BT_3999 Membrane-bound lytic murein transglycosylase D presursor, Bacteroides thetaiotaomicron

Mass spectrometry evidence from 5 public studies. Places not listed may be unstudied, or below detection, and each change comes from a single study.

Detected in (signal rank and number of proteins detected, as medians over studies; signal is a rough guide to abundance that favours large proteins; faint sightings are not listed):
* cultured cells: #930 of 2000 (2 studies, 750 to 1100)

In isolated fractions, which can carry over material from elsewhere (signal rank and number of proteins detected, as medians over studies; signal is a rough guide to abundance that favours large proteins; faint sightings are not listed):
* cultured cells, membranes: #580 of 3200 (1 study)

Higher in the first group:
* rokA deletion in ppGpp0 background vs ppGpp0 alone [whole cells of Bacteroides thetaiotaomicron VPI-5482]: 1.7x (n=6)

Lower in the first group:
* egg-white protein vs glucose as sole carbon source [Bacteroides thetaiotaomicron VPI-5482 cultures in minimal medium]: 2.1x (n=3)
* mucin vs glucose as sole carbon source [Bacteroides thetaiotaomicron VPI-5482 cultures in minimal medium]: 1.8x (n=3)
* egg-white protein vs yeast protein as sole carbon source [Bacteroides thetaiotaomicron VPI-5482 cultures in minimal medium]: 2.2x (n=4)
* co-culture with Agathobacter rectalis vs mono-culture [Bacteroides thetaiotaomicron grown anaerobically in mGAM medium]: 2.1x (n=4)
* glucose-6-phosphate dehydrogenase (BT1221) deletion vs wild type [outer membrane vesicles from cultures of Bacteroides thetaiotaomicron VPI-5482]: 2x (n=5)